## Equus caballus PEBP1 (Phosphatidylethanolamine-binding protein 1)

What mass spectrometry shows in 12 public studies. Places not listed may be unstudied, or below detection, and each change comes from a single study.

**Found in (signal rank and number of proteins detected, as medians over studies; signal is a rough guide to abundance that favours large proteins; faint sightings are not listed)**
superficial digital flexor tendon — no. 41 of 4600 (1 study)
deep digital flexor tendon — no. 40 of 3900 (1 study)
common digital extensor tendon — no. 43 of 3800 (1 study)
articular cartilage — no. 44 of 3000 (1 study)
left atrium — no. 76 of 3100 (3 studies, 57 to 130)
endometrium — no. 69 of 2000 (1 study)
right atrium — no. 110 of 3900 (2 studies, 56 to 160)
right ventricle — no. 120 of 4600 (1 study)
left ventricle — no. 110 of 3600 (2 studies, 63 to 150)
myofibroblasts — no. 100 of 3200 (1 study)
dental pulp — no. 100 of 880 (1 study)
blood serum — no. 71 of 110 (1 study)
synovial fluid — no. 110 of 170 (1 study)
seminal plasma — no. 220 of 550 (1 study)
uterine fluid — no. 190 of 360 (1 study)
yolk sac fluid — no. 290 of 660 (1 study)

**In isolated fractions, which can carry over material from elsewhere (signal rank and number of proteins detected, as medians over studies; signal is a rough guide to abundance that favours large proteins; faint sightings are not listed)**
co-culture, culture medium — no. 79 of 600 (1 study)
myofibroblasts, culture medium — no. 87 of 610 (1 study)